## Drosophila melanogaster AnxB10 (Annexin B10) [P22465]

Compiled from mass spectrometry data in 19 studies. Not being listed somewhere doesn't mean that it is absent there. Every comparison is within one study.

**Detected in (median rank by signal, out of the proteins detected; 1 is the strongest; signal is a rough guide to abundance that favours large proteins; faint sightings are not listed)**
* S2R+ cells	no. 65 of 4200 (1 study)
* S2 cells (Drosophila melanogaster with Cricket paralysis virus)	no. 88 of 1400 (1 study)
* S2 cells	no. 100 of 1400 (1 study)
* preblastoderm embryo extract	no. 240 of 2500 (1 study)
* head	no. 360 of 4600 (4 studies, 210 to 910)
* trachea	no. 140 of 700 (1 study)
* prepupa	no. 670 of 6900 (1 study)
* whole body	no. 500 of 3100 (3 studies, 480 to 880)
* embryo	no. 480 of 1600 (1 study)
* testis	no. 1200 of 5700 (1 study)
* larva	no. 1100 of 5100 (2 studies, 1000 to 1200)
* midgut	no. 800 of 1900 (2 studies, 740 to 860)
* male accessory gland	no. 970 of 1600 (1 study)

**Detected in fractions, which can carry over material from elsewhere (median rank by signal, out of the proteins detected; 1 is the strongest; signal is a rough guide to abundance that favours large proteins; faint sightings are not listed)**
* L2-4 cells, cytoplasm	no. 140 of 3300 (1 study)
* L2-4 cells, membranes	no. 150 of 3900 (1 study)
* L2-4 cells, soluble nuclear extract	no. 270 of 3800 (1 study)
* L2-4 cells, final pellet	no. 260 of 3300 (1 study)
* S2 cells, lipid droplets	no. 580 of 4100 (1 study)

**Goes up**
* P. entomophila infection (16 h) vs uninfected, in dissected guts of adult female Drosophila melanogaster: 1.8-fold (n=5)

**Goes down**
* heterozygous atg2 mutation vs mtDNA mutator alone, in whole third instar Drosophila melanogaster larvae: 1.5-fold (n=4)
* heterozygous dilp1 mutation vs mtDNA mutator alone, in whole third instar Drosophila melanogaster larvae: 1.5-fold (n=4)
* heterozygous tim14 mutation vs mtDNA mutator alone, in whole third instar Drosophila melanogaster larvae: 1.6-fold (n=4)